S100A6 (Protein S100-A6), Sus scrofa

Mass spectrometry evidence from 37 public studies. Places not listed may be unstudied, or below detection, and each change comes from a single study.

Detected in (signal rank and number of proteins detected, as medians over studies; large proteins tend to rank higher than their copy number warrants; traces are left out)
• pancreatic ductal organoids [rank 5 of 8300 (1 study)]
• muscle satellite cells [rank 3 of 2700 (1 study)]
• lung [rank 39 of 4600 (1 study)]
• distal colon [rank 53 of 3200 (1 study)]
• stomach fundus [rank 110 of 2400 (1 study)]
• stomach pylorus [rank 120 of 3000 (1 study)]
• proximal colon [rank 170 of 3500 (1 study)]
• lung lower lobe [rank 160 of 3200 (1 study)]
• cecum [rank 200 of 3500 (1 study)]
• ileum [rank 210 of 3300 (1 study)]
• peripheral blood mononuclear cells [rank 320 of 2800 (1 study)]
• endometrium [rank 490 of 5100 (1 study)]
• duodenum [rank 420 of 3500 (1 study)]
• fermented sausage (Sus scrofa with Lactococcus lactis) [rank 330 of 1900 (1 study)]
• airway leukocytes [rank 420 of 2400 (1 study)]
• skeletal muscle [rank 370 of 1400 (3 studies, 180 to 850)]
• biceps femoris muscle [rank 300 of 910 (1 study)]
• lung [rank 660 of 4200 (2 studies, 510 to 810)]
• bladder urothelium [rank 220 of 490 (1 study)]
• lung upper lobe [rank 590 of 2900 (1 study)]
• anterior pituitary cells [rank 920 of 6400 (1 study)]
• longissimus dorsi muscle [rank 970 of 5100 (1 study)]
• glomerulus [rank 550 of 1400 (1 study)]
• blood plasma [rank 500 of 1000 (1 study)]
• breast [rank 770 of 2200 (1 study)]
• skeletal muscle (upper arm) [rank 670 of 1600 (1 study)]
• triceps brachii muscle [rank 520 of 950 (1 study)]
• skeletal muscle (thigh) [rank 740 of 1700 (1 study)]
• caudate nucleus [rank 1500 of 5100 (1 study)]
• IPEC-J2 cells [rank 970 of 2000 (1 study)]
• vocal fold [rank 860 of 1600 (1 study)]
• jejunum [rank 1300 of 3500 (1 study)]
• sperm [rank 930 of 1700 (1 study)]
• jejunum (Sus scrofa domesticus with Porcine epidemic diarrhea virus) [rank 840 of 1300 (1 study)]
• adenohypophysis [rank 1300 of 2600 (1 study)]
• pancreas [rank 2200 of 6900 (1 study)]
• sperm [rank 1200 of 1800 (1 study)]
• left atrium [rank 2100 of 5200 (1 study)]
• right atrium [rank 2100 of 5200 (1 study)]
• granulosa cells [rank 1700 of 3100 (1 study)]
• cerebral cortex [rank 2100 of 4600 (1 study)]
• heart left ventricle [rank 1500 of 2400 (2 studies, 910 to 2200)]
• right ventricle [rank 2200 of 5000 (1 study)]
• IPEC-J2 cells (Sus scrofa with Salmonella enterica) [rank 1400 of 2100 (1 study)]

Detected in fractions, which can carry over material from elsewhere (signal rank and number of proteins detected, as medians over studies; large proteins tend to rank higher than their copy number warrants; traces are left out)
• kidney, cytosol [rank 79 of 1600 (1 study)]
• seminal plasma, extracellular vesicles [rank 190 of 1500 (4 studies, 57 to 250)]

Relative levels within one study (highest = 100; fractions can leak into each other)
• distal colon 100, proximal colon 66, jejunum 47

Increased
• adenohypophysis of 6-month-old pigs | GHR knockout vs wild type | 1.7x (n=4)
• backfat of Ningxiang barrow pigs | 360 days vs 60 days of age | 2x (n=3)
• skeletal muscle (tibialis cranialis) of 3.5-month-old pigs | Duchenne muscular dystrophy model (DMD exon 52 deletion) vs wild type | 3x (n=3)

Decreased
• longissimus dorsi muscle of small-body Lijiang pigs | 6 months vs 0 months old, small-body Lijiang pigs | 2x (n=3)